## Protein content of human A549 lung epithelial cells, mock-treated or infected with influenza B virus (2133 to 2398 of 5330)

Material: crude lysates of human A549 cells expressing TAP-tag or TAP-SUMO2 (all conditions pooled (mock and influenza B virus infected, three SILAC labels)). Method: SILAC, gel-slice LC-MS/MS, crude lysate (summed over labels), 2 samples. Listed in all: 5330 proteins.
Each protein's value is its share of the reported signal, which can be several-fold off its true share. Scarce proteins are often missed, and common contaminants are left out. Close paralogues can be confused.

rank	symbol	name	abundance (ppm)	detected in
2133	SEPHS1	Selenide, water dikinase 1	28	2/2
2134	TTI1	TELO2-interacting protein 1 homolog	28	2/2
2135	SWAP70	Switch-associated protein 70	28	2/2
2136	TIMELESS	Protein timeless homolog	28	2/2
2137	HAUS6	HAUS augmin-like complex subunit 6	28	2/2
2138	NT5C3A	Cytosolic 5'-nucleotidase 3A	28	2/2
2139	STRN4	Striatin-4	28	2/2
2140	NOP16	Nucleolar protein 16	28	2/2
2141	SLC4A2	Anion exchange protein 2	28	2/2
2142	UBXN4	UBX domain-containing protein 4	28	2/2
2143	OSTF1	Osteoclast-stimulating factor 1	28	2/2
2144	HEXA	Beta-hexosaminidase subunit alpha	28	2/2
2145	FKBP9	Peptidyl-prolyl cis-trans isomerase FKBP9	28	2/2
2146	MANF	Mesencephalic astrocyte-derived neurotrophic factor	28	2/2
2147	FHIP2A	FHF complex subunit HOOK interacting protein 2A	28	2/2
2148	RCN2	Reticulocalbin-2	28	2/2
2149	XRCC1	DNA repair protein XRCC1	28	2/2
2150	NOB1	RNA-binding protein NOB1	28	2/2
2151	MRPL43	Large ribosomal subunit protein mL43	28	2/2
2152	NUDT16L1	Tudor-interacting repair regulator protein	28	2/2
2153	THOC6	THO complex subunit 6	28	2/2
2154	DNAJC11	DnaJ homolog subfamily C member 11	28	2/2
2155	SDSL	Serine dehydratase-like	28	2/2
2156	TOLLIP	Toll-interacting protein	28	2/2
2157	MOB4	MOB-like protein phocein	28	2/2
2158	SEH1L	Nucleoporin SEH1	28	2/2
2159	DHX57	Putative ATP-dependent RNA helicase DHX57	28	2/2
2160	GPAA1	GPI-anchor transamidase component GPAA1	28	2/2
2161	KDM1A	Lysine-specific histone demethylase 1A	27	2/2
2162	RAB27B	Ras-related protein Rab-27B	27	2/2
2163	MEAK7	MTOR-associated protein MEAK7	27	2/2
2164	HCCS	Holocytochrome c-type synthase	27	2/2
2165	SEL1L	Protein sel-1 homolog 1	27	2/2
2166	RAB5A	Ras-related protein Rab-5A	27	2/2
2167	MRPL16	Large ribosomal subunit protein uL16m	27	2/2
2168	EBP	3-beta-hydroxysteroid-Delta(8),Delta(7)-isomerase	27	2/2
2169	SPATS2L	SPATS2-like protein	27	2/2
2170	MAP7D1	MAP7 domain-containing protein 1	27	2/2
2171	PNO1	RNA-binding protein PNO1	27	2/2
2172	MRPS30	Large ribosomal subunit protein mL65	27	2/2
2173	SPTBN2	Spectrin beta chain, non-erythrocytic 2	27	1/2
2174	SCYL1	N-terminal kinase-like protein	27	2/2
2175	ELP2	Elongator complex protein 2	27	2/2
2176	PTGES	Prostaglandin E synthase	27	2/2
2177	PLOD1	Procollagen-lysine,2-oxoglutarate 5-dioxygenase 1	27	2/2
2178	MTX1	Metaxin-1	27	2/2
2179	KIF23	Kinesin-like protein KIF23	27	2/2
2180	CDS2	Phosphatidate cytidylyltransferase 2	27	2/2
2181	BAIAP2L1	BAR/IMD domain-containing adapter protein 2-like 1	27	2/2
2182	GPX8	Probable glutathione peroxidase 8	27	2/2
2183	MRI1	Methylthioribose-1-phosphate isomerase	27	2/2
2184	CSNK1A1	Casein kinase I isoform alpha	27	2/2
2185	TMEM214	Transmembrane protein 214	27	2/2
2186	AGO2	Protein argonaute-2	27	2/2
2187	SYNM	Synemin	27	2/2
2188	FKBP15	FK506-binding protein 15	27	2/2
2189	ZZEF1	Zinc finger ZZ-type and EF-hand domain-containing protein 1	27	2/2
2190	CCS	Copper chaperone for superoxide dismutase	27	2/2
2191	TSEN34	tRNA-splicing endonuclease subunit Sen34	27	2/2
2192	CHMP1A	Charged multivesicular body protein 1a	27	2/2
2193	VPS51	Vacuolar protein sorting-associated protein 51 homolog	27	2/2
2194	GNAI2	Guanine nucleotide-binding protein G(i) subunit alpha-2	27	2/2
2195	RHOT2	Mitochondrial Rho GTPase 2	27	2/2
2196	PIK3R4	Phosphoinositide 3-kinase regulatory subunit 4	27	2/2
2197	NKRF	NF-kappa-B-repressing factor	27	2/2
2198	ERMP1	Endoplasmic reticulum metallopeptidase 1	27	2/2
2199	CDC23	Cell division cycle protein 23 homolog	27	2/2
2200	ILKAP	Integrin-linked kinase-associated serine/threonine phosphatase 2C	27	2/2
2201	HINT2	Adenosine 5'-monophosphoramidase HINT2	27	2/2
2202	HDAC2	Histone deacetylase 2	27	2/2
2203	UTP15	U3 small nucleolar RNA-associated protein 15 homolog	27	2/2
2204	MRPL9	Large ribosomal subunit protein bL9m	27	2/2
2205	INTS1	Integrator complex subunit 1	27	2/2
2206	PIGS	GPI-anchor transamidase component PIGS	27	2/2
2207	EBNA1BP2	Probable rRNA-processing protein EBP2	26	2/2
2208	NF1	Neurofibromin	26	2/2
2209	RBM47	RNA-binding protein 47	26	2/2
2210	SMARCB1	SWI/SNF-related matrix-associated actin-dependent regulator of chromatin subfamily B member 1	26	2/2
2211	HDDC3	Guanosine-3',5'-bis(diphosphate) 3'-pyrophosphohydrolase MESH1	26	2/2
2212	PKN1	Serine/threonine-protein kinase N1	26	2/2
2213	MRPL45	Large ribosomal subunit protein mL45	26	2/2
2214	NUFIP2	FMR1-interacting protein NUFIP2	26	2/2
2215	UBE2L6	Ubiquitin/ISG15-conjugating enzyme E2 L6	26	2/2
2216	ALG1	Chitobiosyldiphosphodolichol beta-mannosyltransferase	26	2/2
2217	FHL1	Four and a half LIM domains protein 1	26	2/2
2218	CLPP	ATP-dependent Clp protease proteolytic subunit, mitochondrial	26	2/2
2219	ARIH1	E3 ubiquitin-protein ligase ARIH1	26	2/2
2220	HDDC2	5'-deoxynucleotidase HDDC2	26	2/2
2221	SULT1A4/SULT1A3	Sulfotransferase 1A4	26	2/2
2222	FTO	Alpha-ketoglutarate-dependent dioxygenase FTO	26	2/2
2223	SH3PXD2B	SH3 and PX domain-containing protein 2B	26	2/2
2224	HEBP2	Heme-binding protein 2	26	2/2
2225	FBLL1	RNA 2'-O-methyltransferase FBLL1	26	2/2
2226	TXNDC9	Thioredoxin domain-containing protein 9	26	2/2
2227	NDUFA13	NADH dehydrogenase [ubiquinone] 1 alpha subcomplex subunit 13	26	2/2
2228	POLR1C	DNA-directed RNA polymerases I and III subunit RPAC1	26	2/2
2229	GET4	Golgi to ER traffic protein 4 homolog	26	2/2
2230	SCAF8	SR-related and CTD-associated factor 8	26	2/2
2231	SLC25A12	Electrogenic aspartate/glutamate antiporter SLC25A12, mitochondrial	26	2/2
2232	GORASP2	Golgi reassembly-stacking protein 2	26	2/2
2233	NMD3	60S ribosomal export protein NMD3	26	2/2
2234	EIF2B3	Translation initiation factor eIF2B subunit gamma	26	2/2
2235	FASTKD2	FAST kinase domain-containing protein 2, mitochondrial	26	2/2
2236	GNE	Bifunctional UDP-N-acetylglucosamine 2-epimerase/N-acetylmannosamine kinase	26	2/2
2237	MTCL1	Microtubule cross-linking factor 1	26	2/2
2238	DDX20	Probable ATP-dependent RNA helicase DDX20	26	2/2
2239	MRPL17	Large ribosomal subunit protein bL17m	26	2/2
2240	LARP4	La-related protein 4	26	2/2
2241	CENPF	Centromere protein F	26	2/2
2242	VRK1	Serine/threonine-protein kinase VRK1	26	2/2
2243	ADPGK	ADP-dependent glucokinase	26	2/2
2244	UBE2D2	Ubiquitin-conjugating enzyme E2 D2	26	1/2
2245	MRPL40	Large ribosomal subunit protein mL40	25	2/2
2246	NUP37	Nucleoporin Nup37	25	2/2
2247	CNOT9	CCR4-NOT transcription complex subunit 9	25	2/2
2248	SDC1	Syndecan-1	25	2/2
2249	ERLIN1	Erlin-1	25	2/2
2250	PPP2R5C	Serine/threonine-protein phosphatase 2A 56 kDa regulatory subunit gamma isoform	25	2/2
2251	APOL2	Apolipoprotein L2	25	2/2
2252	H1-0	Histone H1.0	25	2/2
2253	CIP2A	Protein CIP2A	25	2/2
2254	MARCHF5	E3 ubiquitin-protein ligase MARCHF5	25	2/2
2255	PELO	Protein pelota homolog	25	2/2
2256	RFC4	Replication factor C subunit 4	25	2/2
2257	MED12	Mediator of RNA polymerase II transcription subunit 12	25	2/2
2258	AFAP1L2	Actin filament-associated protein 1-like 2	25	2/2
2259	ZC3H11A	Zinc finger CCCH domain-containing protein 11A	25	2/2
2260	MRPL49	Large ribosomal subunit protein mL49	25	2/2
2261	GNA11	Guanine nucleotide-binding protein subunit alpha-11	25	2/2
2262	MAP2K4	Dual specificity mitogen-activated protein kinase kinase 4	25	2/2
2263	AKT2	RAC-beta serine/threonine-protein kinase	25	2/2
2264	PATL1	Protein PAT1 homolog 1	25	2/2
2265	YARS2	Tyrosine--tRNA ligase, mitochondrial	25	2/2
2266	TBC1D5	TBC1 domain family member 5	25	2/2
2267	PRIM1	DNA primase small subunit	25	2/2
2268	RAD21	Double-strand-break repair protein rad21 homolog	25	2/2
2269	CHMP3	Charged multivesicular body protein 3	25	2/2
2270	HDGFL2	Hepatoma-derived growth factor-related protein 2	25	2/2
2271	DIMT1	Dimethyladenosine transferase	25	2/2
2272	GTF2E2	Transcription initiation factor IIE subunit beta	25	2/2
2273	PEF1	Peflin	25	2/2
2274	UHRF1	E3 ubiquitin-protein ligase UHRF1	25	2/2
2275	WDR44	WD repeat-containing protein 44	25	2/2
2276	NCAPG2	Condensin-2 complex subunit G2	25	2/2
2277	EML1	Echinoderm microtubule-associated protein-like 1	24	2/2
2278	RPRD2	Regulation of nuclear pre-mRNA domain-containing protein 2	24	2/2
2279	COPS7A	COP9 signalosome complex subunit 7a	24	2/2
2280	NUDT1	Oxidized purine nucleoside triphosphate hydrolase	24	2/2
2281	PKP3	Plakophilin-3	24	2/2
2282	NUBP1	Cytosolic Fe-S cluster assembly factor NUBP1	24	2/2
2283	TBL1XR1	F-box-like/WD repeat-containing protein TBL1XR1	24	2/2
2284	TRIP11	Thyroid receptor-interacting protein 11	24	2/2
2285	DTX3L	E3 ubiquitin-protein ligase DTX3L	24	2/2
2286	PSME3IP1	PSME3-interacting protein	24	2/2
2287	SDF4	45 kDa calcium-binding protein	24	2/2
2288	DNPEP	Aspartyl aminopeptidase	24	2/2
2289	NCSTN	Nicastrin	24	2/2
2290	RPE	Ribulose-phosphate 3-epimerase	24	2/2
2291	ATXN2	Ataxin-2	24	2/2
2292	MYO15B	Unconventional myosin-XVB	24	2/2
2293	ANKRD52	Serine/threonine-protein phosphatase 6 regulatory ankyrin repeat subunit C	24	2/2
2294	MCMBP	Mini-chromosome maintenance complex-binding protein	24	2/2
2295	RBM17	Splicing factor 45	24	2/2
2296	PHIP	PH-interacting protein	24	2/2
2297	HAGH	Hydroxyacylglutathione hydrolase, mitochondrial	24	2/2
2298	YRDC	Threonylcarbamoyl-AMP synthase	24	2/2
2299	GAA	Lysosomal alpha-glucosidase	24	2/2
2300	SCAMP1	Secretory carrier-associated membrane protein 1	24	2/2
2301	STRN3	Striatin-3	24	2/2
2302	UBQLN2	Ubiquilin-2	24	2/2
2303	RAB13	Ras-related protein Rab-13	24	2/2
2304	COMMD4	COMM domain-containing protein 4	24	2/2
2305	VPS4B	Vacuolar protein sorting-associated protein 4B	24	2/2
2306	DNAJB11	DnaJ homolog subfamily B member 11	24	2/2
2307	GTF3C5	General transcription factor 3C polypeptide 5	24	2/2
2308	MTUS1	Microtubule-associated tumor suppressor 1	24	2/2
2309	ARFIP1	Arfaptin-1	24	2/2
2310	STX8	Syntaxin-8	24	2/2
2311	CPSF3	Cleavage and polyadenylation specificity factor subunit 3	24	2/2
2312	SLC30A1	Proton-coupled zinc antiporter SLC30A1	24	2/2
2313	VCPIP1	Deubiquitinating protein VCPIP1	24	2/2
2314	AAMP	Angio-associated migratory cell protein	24	2/2
2315	FMNL1	Formin-like protein 1	24	2/2
2316	CDK5	Cyclin-dependent kinase 5	24	2/2
2317	IQGAP2	Ras GTPase-activating-like protein IQGAP2	24	2/2
2318	SMPD4	Sphingomyelin phosphodiesterase 4	24	2/2
2319	TAOK1	Serine/threonine-protein kinase TAO1	24	2/2
2320	ZFPL1	Zinc finger protein-like 1	24	2/2
2321	TRA2A	Transformer-2 protein homolog alpha	24	2/2
2322	TRAPPC3	Trafficking protein particle complex subunit 3	24	2/2
2323	CAB39	Calcium-binding protein 39	23	2/2
2324	MACROH2A2	Core histone macro-H2A.2	23	2/2
2325	NGDN	Neuroguidin	23	2/2
2326	PRKACB	cAMP-dependent protein kinase catalytic subunit beta	23	2/2
2327	ECHDC1	Ethylmalonyl-CoA decarboxylase	23	2/2
2328	MYL1/MYL3	Myosin light chain 1/3, skeletal muscle isoform	23	1/2
2329	CAMSAP2	Calmodulin-regulated spectrin-associated protein 2	23	2/2
2330	OCRL	Inositol polyphosphate 5-phosphatase OCRL	23	2/2
2331	NQO2	Ribosyldihydronicotinamide dehydrogenase [quinone]	23	2/2
2332	FAM98B	Protein FAM98B	23	2/2
2333	PIH1D1	PIH1 domain-containing protein 1	23	2/2
2334	POLR1B	DNA-directed RNA polymerase I subunit RPA2	23	2/2
2335	PLCG1	1-phosphatidylinositol 4,5-bisphosphate phosphodiesterase gamma-1	23	2/2
2336	ACADSB	Short/branched chain specific acyl-CoA dehydrogenase, mitochondrial	23	2/2
2337	LANCL2	LanC-like protein 2	23	2/2
2338	FAM91A1	Protein FAM91A1	23	2/2
2339	TRIM21	E3 ubiquitin-protein ligase TRIM21	23	2/2
2340	EXOSC2	Exosome complex component RRP4	23	2/2
2341	TMX3	Protein disulfide-isomerase TMX3	23	2/2
2342	LEMD2	LEM domain-containing protein 2	23	2/2
2343	CRKL	Crk-like protein	23	2/2
2344	APOO	MICOS complex subunit MIC26	23	2/2
2345	ZNF787	Zinc finger protein 787	23	2/2
2346	HIBCH	3-hydroxyisobutyryl-CoA hydrolase, mitochondrial	23	2/2
2347	ZPR1	Zinc finger protein ZPR1	23	2/2
2348	MRPS25	Small ribosomal subunit protein mS25	23	2/2
2349	RUFY1	RUN and FYVE domain-containing protein 1	23	2/2
2350	ARMC1	Armadillo repeat-containing protein 1	23	2/2
2351	SRP19	Signal recognition particle 19 kDa protein	23	2/2
2352	DHX16	Pre-mRNA-splicing factor ATP-dependent RNA helicase DHX16	23	2/2
2353	PPIE	Peptidyl-prolyl cis-trans isomerase E	23	2/2
2354	CD59	CD59 glycoprotein	23	2/2
2355	NBAS	NBAS subunit of NRZ tethering complex	23	2/2
2356	NXF1	Nuclear RNA export factor 1	23	2/2
2357	AGRN	Agrin	23	2/2
2358	GSTZ1	Maleylacetoacetate isomerase	23	2/2
2359	EHBP1	EH domain-binding protein 1	23	2/2
2360	VAMP7	Vesicle-associated membrane protein 7	23	2/2
2361	ALG5	Dolichyl-phosphate beta-glucosyltransferase	23	2/2
2362	LIG3	DNA ligase 3	23	2/2
2363	DNAJB4	DnaJ homolog subfamily B member 4	23	2/2
2364	UBE3A	Ubiquitin-protein ligase E3A	23	2/2
2365	KIF1C	Kinesin-like protein KIF1C	23	2/2
2366	IRF2BP2	Interferon regulatory factor 2-binding protein 2	23	2/2
2367	ZC3H14	Zinc finger CCCH domain-containing protein 14	23	2/2
2368	TGFB1I1	Transforming growth factor beta-1-induced transcript 1 protein	23	2/2
2369	ATAD1	Outer mitochondrial transmembrane helix translocase	22	2/2
2370	RNASEH2A	Ribonuclease H2 subunit A	22	2/2
2371	PARD3	Partitioning defective 3 homolog	22	2/2
2372	EIF2B4	Translation initiation factor eIF2B subunit delta	22	2/2
2373	EIF4G3	Eukaryotic translation initiation factor 4 gamma 3	22	2/2
2374	P3H1	Prolyl 3-hydroxylase 1	22	2/2
2375	SCAMP2	Secretory carrier-associated membrane protein 2	22	2/2
2376	ASB9	Ankyrin repeat and SOCS box protein 9	22	2/2
2377	ATP1B3	Sodium/potassium-transporting ATPase subunit beta-3	22	2/2
2378	RPRD1B	Regulation of nuclear pre-mRNA domain-containing protein 1B	22	2/2
2379	PCYT1A/PCYT1B	Choline-phosphate cytidylyltransferase A	22	2/2
2380	GINS4	DNA replication complex GINS protein SLD5	22	2/2
2381	DDX50	ATP-dependent RNA helicase DDX50	22	2/2
2382	NIPSNAP3A	Protein NipSnap homolog 3A	22	2/2
2383	RFC1	Replication factor C subunit 1	22	2/2
2384	BOD1L1	Biorientation of chromosomes in cell division protein 1-like 1	22	2/2
2385	NENF	Neudesin	22	2/2
2386	SAAL1	Protein SAAL1	22	2/2
2387	NUDCD2	NudC domain-containing protein 2	22	2/2
2388	LAMTOR1	Ragulator complex protein LAMTOR1	22	2/2
2389	CYP2S1	Cytochrome P450 2S1	22	2/2
2390	LCLAT1	Lysocardiolipin acyltransferase 1	22	2/2
2391	TRIM47	E3 ubiquitin-protein ligase TRIM47	22	2/2
2392	SCYL2	SCY1-like protein 2	22	2/2
2393	MRPL23	Large ribosomal subunit protein uL23m	22	2/2
2394	EMC3	ER membrane protein complex subunit 3	22	2/2
2395	SLC4A1AP	Kanadaptin	22	2/2
2396	ARPC5L	Actin-related protein 2/3 complex subunit 5-like protein	22	2/2
2397	GPRC5A	Retinoic acid-induced protein 3	22	2/2
2398	RBM10	RNA-binding protein 10	22	2/2